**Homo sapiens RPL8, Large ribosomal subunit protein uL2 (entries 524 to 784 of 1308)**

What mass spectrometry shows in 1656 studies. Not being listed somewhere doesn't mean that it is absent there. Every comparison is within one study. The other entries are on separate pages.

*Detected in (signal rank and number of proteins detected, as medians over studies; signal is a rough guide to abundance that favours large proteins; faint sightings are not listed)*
LNCaP-abl cells | rank 260 of 1900 (1 study)
bone marrow mesenchymal stromal cells | rank 420 of 4800 (2 studies, 390 to 450)
teratoma | rank 360 of 3400 (1 study)
BPH1 cells | rank 240 of 1600 (1 study)
proximal colon | rank 240 of 1600 (1 study)
KM12 cells | rank 450 of 5500 (2 studies, 220 to 690)
Hs 766T cells | rank 300 of 2400 (2 studies, 190 to 410)
head and neck squamous cell carcinoma tumor | rank 590 of 9200 (1 study)
SUP-T1 cells | rank 320 of 2700 (2 studies, 260 to 380)
cerebral organoids | rank 450 of 5400 (9 studies, middle half 290 to 600)
MDA-MB-468 cells | rank 460 of 5600 (5 studies, 78 to 510)
Huh1 cells | rank 480 of 5900 (2 studies, 140 to 810)
WM989-A6-G3 cells | rank 100 of 280 (1 study)
A549 cells (Homo sapiens with Severe acute respiratory syndrome coronavirus 2) | rank 400 of 4100 (4 studies, 140 to 660)
T47D cells | rank 410 of 4300 (8 studies, middle half 320 to 580)
ReN-derived astrocytes | rank 300 of 2300 (1 study)
HFFF-TERT fibroblasts (Homo sapiens with Human betaherpesvirus 5) | rank 530 of 7000 (2 studies, 500 to 560)
astrocytes | rank 400 of 4000 (3 studies, 240 to 550)
menstrual blood-derived mesenchymal stem cells | rank 230 of 1300 (1 study)
pancreatic stroma | rank 290 of 2000 (1 study)
lung tumor | rank 440 of 4700 (5 studies, 250 to 2500)
iPSC-derived neurons | rank 530 of 6800 (6 studies, 250 to 760)
MKL-1 cells (Homo sapiens with Merkel cell polyomavirus) | rank 410 of 3900 (1 study)
HBEC3-KT cells | rank 440 of 4600 (1 study)
HCC827 cells | rank 440 of 4500 (2 studies, 420 to 460)
HSC-6 cells | rank 370 of 3200 (1 study)
glioblastoma | rank 380 of 3400 (8 studies, middle half 260 to 630)
amnion | rank 300 of 2100 (1 study)
HCT-15 cells | rank 510 of 5900 (2 studies, 250 to 770)
ovary | rank 400 of 3600 (2 studies, 380 to 410)
epithelium overlying fibroblastic foci | rank 330 of 2500 (1 study)
SNU-C5 cells (Homo sapiens with Escherichia coli) | rank 630 of 9100 (1 study)
osteosarcoma cells | rank 560 of 7100 (1 study)
adipose tissue mast cells | rank 360 of 3000 (1 study)
dental pulp stem cells | rank 440 of 4400 (1 study)
tubulointerstitium | rank 240 of 1300 (1 study)
Hep3B2.1-7 cells | rank 540 of 6600 (1 study)
intestine | rank 320 of 2400 (2 studies, 92 to 560)
kidney organoids | rank 410 of 3800 (2 studies, 360 to 470)
N/TERT-1 keratinocytes | rank 550 of 6900 (1 study)
MDA-MB-231-LM2 cells | rank 500 of 5600 (1 study)
ARPE-19 cells | rank 540 of 6600 (2 studies, 210 to 880)
brainstem | rank 430 of 4000 (1 study)
HFE cells | rank 280 of 1700 (1 study)
macrophages | rank 410 of 3600 (2 studies, 320 to 500)
UMRC-2 cells | rank 330 of 2400 (1 study)
SK-BR-3 cells | rank 500 of 5600 (3 studies, 200 to 530)
brown adipocytes | rank 380 of 3100 (1 study)
hepatocytes | rank 400 of 3500 (7 studies, 260 to 560)
lentoid bodies | rank 640 of 8700 (1 study)
bone marrow reticulocytes | rank 280 of 1700 (1 study)
HGEK-16 gingival keratinocytes | rank 380 of 3100 (1 study)
MEL202 R625G-DEG cells | rank 610 of 7900 (1 study)
Mast97 cells | rank 640 of 8700 (1 study)
HPAC cells | rank 340 of 2400 (3 studies, 230 to 360)
CHP-212 cells | rank 300 of 1900 (1 study)
GAMG cells | rank 580 of 7000 (2 studies, 150 to 1000)
HCC1937 cells | rank 440 of 4100 (1 study)
AsPC-1 cells | rank 440 of 4000 (3 studies, 380 to 560)
Huh-7 Lunet cells | rank 360 of 2700 (1 study)
JJN-3 cells | rank 640 of 8400 (1 study)
liver microtissues | rank 250 of 1300 (1 study)
anterior lens capsule | rank 510 of 5500 (1 study)
NB1 cells | rank 640 of 8300 (2 studies, 150 to 1100)
MRC-5 cells (Homo sapiens with Simian adenovirus Y25 with Severe acute respiratory syndrome coronavirus 2) | rank 540 of 5900 (1 study)
neural progenitor cells | rank 480 of 4700 (4 studies, 98 to 800)
iPSC-derived astrocytes (Homo sapiens with JC polyomavirus) | rank 610 of 7600 (1 study)
monocytes (Homo sapiens with Zika virus) | rank 380 of 2800 (1 study)
cultured adipocytes | rank 550 of 6000 (1 study)
HGEK-16 gingival keratinocytes (Homo sapiens with Aggregatibacter aphrophilus with Aggregatibacter actinomycetemcomitans) | rank 410 of 3300 (1 study)
BT-20 cells | rank 560 of 6000 (2 studies, 290 to 820)
ovarian clear cell carcinoma cells | rank 560 of 6100 (1 study)
BT-474 cells | rank 550 of 5800 (4 studies, 320 to 1800)
tonsil | rank 430 of 3600 (2 studies, 320 to 550)
entorhinal cortex | rank 500 of 4800 (1 study)
triple-negative breast cancer cells | rank 350 of 2300 (1 study)
ALL-SIL cells | rank 420 of 3300 (1 study)
cartilage chondrocytes | rank 400 of 3100 (1 study)
NT2 cells | rank 570 of 6100 (2 studies, 210 to 930)
endometrial stromal cells | rank 260 of 1300 (1 study)
internal thoracic artery endothelial cells | rank 400 of 3000 (1 study)
SNU-C5 cells | rank 660 of 8000 (1 study)
bone marrow leukemic blasts | rank 340 of 2200 (1 study)
coronary artery smooth muscle cells | rank 440 of 3600 (2 studies, 440 to 450)
bone marrow plasma cells | rank 520 of 4900 (2 studies, 280 to 760)
SNU-387 cells | rank 590 of 6300 (2 studies, 170 to 1000)
monocyte-derived macrophages | rank 490 of 4300 (9 studies, middle half 380 to 1000)
HepAD38 cells | rank 490 of 4400 (1 study)
MDA-MB-415 cells | rank 470 of 4000 (1 study)
LOUCY cells | rank 450 of 3600 (1 study)
kidney tubular epithelial cells | rank 710 of 9200 (1 study)
stem cell-derived cerebral organoids | rank 560 of 5600 (1 study)
lung | rank 420 of 3200 (10 studies, middle half 240 to 580)
monocytes | rank 400 of 2900 (4 studies, 110 to 530)
endothelial cells | rank 390 of 2700 (2 studies, 340 to 430)
osteoblasts | rank 630 of 7100 (1 study)
NALM-6 cells | rank 680 of 8100 (1 study)
thoracic aorta | rank 620 of 6800 (1 study)
colorectal tumor | rank 480 of 4000 (5 studies, 160 to 810)
primary hepatocytes | rank 530 of 4900 (3 studies, 480 to 600)
glioblastoma stem cells | rank 410 of 2900 (2 studies, 180 to 650)
lymph node | rank 340 of 2000 (1 study)
HGEK-16 gingival keratinocytes (Homo sapiens with Aggregatibacter aphrophilus) | rank 440 of 3300 (1 study)
Ewing sarcoma xenograft tumors (Homo sapiens with Mus musculus) | rank 570 of 5600 (1 study)
LN-229 cells | rank 340 of 2000 (2 studies, 230 to 450)
HFFF-TERT fibroblasts (Homo sapiens with human cytomegalovirus) | rank 580 of 5800 (1 study)
duodenum | rank 280 of 1300 (2 studies, 220 to 340)
prostate | rank 390 of 2500 (3 studies, 170 to 1300)
stem cell-derived cardiomyocyte aggregates | rank 480 of 4000 (1 study)
skeletal muscle organoids | rank 230 of 920 (1 study)
myospheres | rank 380 of 2500 (1 study)
liver spheroids | rank 470 of 3700 (2 studies, 260 to 680)
cortical organoids | rank 550 of 4800 (5 studies, 340 to 1500)
iPSC-derived podocytes | rank 460 of 3400 (1 study)
KBM-7 cells | rank 690 of 7500 (1 study)
organotypic epidermis | rank 650 of 6700 (1 study)
liver | rank 540 of 4700 (21 studies, middle half 340 to 1100)
KARPAS-45 cells | rank 460 of 3400 (1 study)
chorionic villi | rank 270 of 1100 (2 studies, 190 to 350)
CFPAC-1 cells | rank 380 of 2200 (2 studies, 320 to 430)
trophoblast stem cells | rank 590 of 5200 (2 studies, 180 to 990)
cerebral cortex | rank 550 of 4600 (6 studies, 190 to 1300)
A549 cells (Homo sapiens with Simian adenovirus Y25 with Severe acute respiratory syndrome coronavirus 2) | rank 660 of 6400 (1 study)
HepaRG cells | rank 390 of 2200 (3 studies, 340 to 460)
placental villi (Homo sapiens with Zika virus) | rank 470 of 3200 (1 study)
WPMY-1 cells | rank 460 of 3100 (1 study)
terminal ileum | rank 320 of 1500 (1 study)
MSTO-211H spheroids | rank 160 of 360 (1 study)
iPSC-derived neural cells | rank 760 of 8300 (1 study)
proximal tubular epithelial cells | rank 660 of 6400 (1 study)
A549-hACE2 cells (Homo sapiens with Severe acute respiratory syndrome coronavirus 2) | rank 680 of 6700 (1 study)
small airway | rank 430 of 2600 (1 study)
vertebral bone | rank 160 of 360 (1 study)
iPSC-derived microglia | rank 580 of 4800 (4 studies, 420 to 1100)
cervical squamous cell carcinoma cells | rank 670 of 6300 (1 study)
cardiac microtissue | rank 490 of 3300 (1 study)
A549-hACE2 cells | rank 700 of 6700 (1 study)
RC-K8 cells | rank 760 of 7800 (1 study)
HPAF-II cells | rank 530 of 3800 (2 studies, 250 to 810)
T-ALL cells | rank 590 of 4800 (2 studies, 210 to 980)
HGEK-16 gingival keratinocytes (Homo sapiens with Aggregatibacter actinomycetemcomitans) | rank 490 of 3300 (1 study)
medial ganglionic eminence | rank 240 of 760 (1 study)
heart | rank 560 of 4200 (3 studies, 410 to 800)
2-cell embryo | rank 670 of 6100 (1 study)
intervertebral disc (Homo sapiens with Mycobacterium tuberculosis) | rank 320 of 1400 (1 study)
ileum | rank 510 of 3500 (1 study)
UM-UC-3 cells | rank 560 of 4100 (2 studies, 160 to 950)
iPS cells | rank 510 of 3400 (5 studies, 120 to 540)
cerebellar white matter | rank 260 of 890 (1 study)
low-density neutrophils | rank 500 of 3200 (1 study)
MOLT-4 cells | rank 660 of 5600 (2 studies, 370 to 950)
metastatic tumor | rank 400 of 2100 (1 study)
striatum | rank 260 of 840 (1 study)
CHLA-266 cells | rank 460 of 2700 (1 study)
pancreatic duct-like organoids | rank 640 of 5200 (2 studies, 410 to 860)
MCF7 and T47D cells | rank 760 of 7400 (1 study)
naive pluripotent stem cells | rank 580 of 4300 (1 study)
lateral ganglionic eminence | rank 250 of 770 (1 study)
C-33 A cells | rank 330 of 1400 (1 study)
oral squamous cell carcinoma tissue | rank 370 of 1700 (1 study)
meningioma | rank 420 of 2100 (1 study)
meninges | rank 490 of 2800 (2 studies, 240 to 730)
substantia nigra | rank 650 of 4800 (3 studies, 560 to 1600)
thrombus | rank 450 of 2300 (1 study)
monocyte-derived mature dendritic cells (Homo sapiens with Human alphaherpesvirus 2) | rank 590 of 3900 (1 study)
UPMM3 cells | rank 540 of 3200 (1 study)
neural stem cells | rank 870 of 8400 (2 studies, 270 to 1500)
uterine fluid | rank 470 of 2400 (1 study)
breast lobules | rank 290 of 900 (1 study)
B cells | rank 520 of 2900 (3 studies, 67 to 1300)
neural stem cell spheroids | rank 500 of 2600 (1 study)
adipocytes | rank 600 of 3700 (2 studies, 580 to 620)
DKFZ-BT66 cells | rank 740 of 5700 (1 study)
paraganglioma | rank 580 of 3500 (1 study)
endometrium | rank 630 of 4000 (1 study)
heart left ventricle | rank 740 of 5500 (3 studies, 290 to 1800)
skeletal muscle myotubes | rank 580 of 3400 (2 studies, 530 to 630)
mature monocyte-derived dendritic cells (Homo sapiens with human herpesvirus 2) | rank 620 of 3800 (1 study)
T2 cells | rank 690 of 4700 (1 study)
subcutaneous adipose tissue | rank 630 of 3900 (3 studies, 470 to 1100)
3D bone model | rank 580 of 3300 (1 study)
TEX cells | rank 830 of 6800 (1 study)
Hs 578T cells | rank 760 of 5600 (2 studies, 640 to 880)
left atrium | rank 740 of 5300 (1 study)
lymphoblastoid cells | rank 610 of 3600 (2 studies, 590 to 630)
NCI-H1568 cells | rank 860 of 7200 (1 study)
fibroblasts (Homo sapiens with Murine respirovirus) | rank 870 of 7300 (1 study)
right atrium | rank 740 of 5200 (2 studies)
pancreatic tumor | rank 890 of 7600 (3 studies, 450 to 970)
iPSC-derived cortical neurons | rank 760 of 5500 (2 studies, 190 to 1300)
mature monocyte-derived dendritic cells (Homo sapiens with human herpesvirus 1) | rank 630 of 3800 (1 study)
iPSC-derived neural stem cells (Homo sapiens with Zika virus) | rank 400 of 1500 (1 study)
monocyte-derived mature dendritic cells | rank 640 of 3900 (1 study)
monocyte-derived mature dendritic cells (Homo sapiens with Human alphaherpesvirus 1) | rank 650 of 3900 (1 study)
3D intestinal model | rank 340 of 1100 (1 study)
prostate tumor xenograft | rank 410 of 1500 (1 study)
colon mucosa | rank 650 of 3700 (4 studies, 550 to 980)
bone marrow stromal stem cells | rank 640 of 3700 (1 study)
alveoli | rank 400 of 1400 (1 study)
chronic lymphocytic leukemia cells | rank 680 of 4000 (2 studies, 280 to 1100)
iPSC-derived neural stem cells | rank 410 of 1500 (1 study)
skin-derived mast cells | rank 680 of 4100 (1 study)
3D intestinal model (Homo sapiens with Entamoeba histolytica) | rank 380 of 1200 (1 study)
cerebellar cortex | rank 300 of 790 (1 study)
iPSC-derived midbrain dopaminergic neurons | rank 890 of 6800 (2 studies, 240 to 1500)
dermal microvascular endothelial cells | rank 900 of 6700 (2 studies, 140 to 1700)
thyroid | rank 480 of 1900 (3 studies, 180 to 1100)
muscle-tendon tissue | rank 600 of 3000 (1 study)
OSU-CLL cells | rank 320 of 840 (1 study)
mature monocyte-derived dendritic cells | rank 680 of 3800 (1 study)
iPSC-derived endothelial cells | rank 910 of 6700 (1 study)
cortical neurons | rank 520 of 2200 (1 study)
glomeruli | rank 390 of 1200 (4 studies, 110 to 520)
high-grade glioma | rank 670 of 3500 (2 studies, 520 to 810)
UPMM2 cells | rank 620 of 3000 (1 study)
92-1 cells | rank 620 of 2900 (1 study)
dentate gyrus | rank 810 of 4900 (1 study)
MO3.13 cells | rank 500 of 1800 (4 studies, 130 to 1100)
breast | rank 550 of 2300 (6 studies, 230 to 1100)
RERF-LC-KJ cells | rank 670 of 3300 (1 study)
decidua | rank 520 of 1900 (1 study)
craniopharyngioma | rank 710 of 3600 (1 study)
visceral adipose tissue | rank 580 of 2400 (2 studies, 500 to 660)
urothelial tumoroids | rank 740 of 3800 (1 study)
retinal pigment epithelium | rank 1000 of 7100 (1 study)
Patu-T cells | rank 640 of 2800 (1 study)
spinal cord | rank 350 of 820 (1 study)
interventricular septum | rank 910 of 5400 (1 study)
GP2d cells | rank 980 of 6200 (1 study)
gingiva | rank 470 of 1400 (1 study)
pancreatic tumor epithelium | rank 710 of 3200 (1 study)
urothelial tumor cells | rank 770 of 3700 (1 study)
HCA2 fibroblasts | rank 560 of 2000 (1 study)
subplate | rank 360 of 830 (1 study)
BT12 cells | rank 620 of 2400 (1 study)
dorsal subventricular zone | rank 350 of 770 (1 study)
glomerulus | rank 550 of 1800 (5 studies, 160 to 690)
bladder cancer cell lines | rank 910 of 4900 (1 study)
adrenal gland | rank 1000 of 6300 (3 studies, 180 to 1500)
1411H cells | rank 610 of 2100 (1 study)
coronary artery | rank 400 of 880 (1 study)
urinary bladder | rank 740 of 3100 (2 studies, 630 to 850)
articular cartilage | rank 340 of 630 (3 studies, 240 to 540)
sensorimotor cortex | rank 760 of 3200 (1 study)
peripheral blood mononuclear cells | rank 1000 of 5900 (5 studies, 110 to 1800)
saliva | rank 470 of 1200 (1 study)
middle temporal gyrus | rank 780 of 3200 (1 study)
WaGa cells (Homo sapiens with Merkel cell polyomavirus) | rank 890 of 4200 (1 study)
acute myeloid leukemia cells | rank 910 of 4300 (1 study)
temporal cortex | rank 960 of 4800 (2 studies, 930 to 990)
soleus muscle | rank 950 of 4700 (2 studies, 840 to 1100)
NCH82 cells | rank 710 of 2600 (1 study)
iPSC-derived neural stem cells (Homo sapiens with Dengue virus) | rank 540 of 1500 (1 study)
mammary gland | rank 430 of 950 (1 study)
jejunal enteroids | rank 1200 of 6700 (1 study)
iPSC-derived neuronal cells | rank 1200 of 7600 (1 study)
Tig120 fibroblasts | rank 840 of 3500 (1 study)
sonicate fluid | rank 750 of 2700 (1 study)
skeletal muscle fibers | rank 640 of 2000 (7 studies, 490 to 1400)
synovial fibroblasts | rank 920 of 4100 (2 studies, 500 to 1300)
Hs68 cells | rank 490 of 1200 (1 study)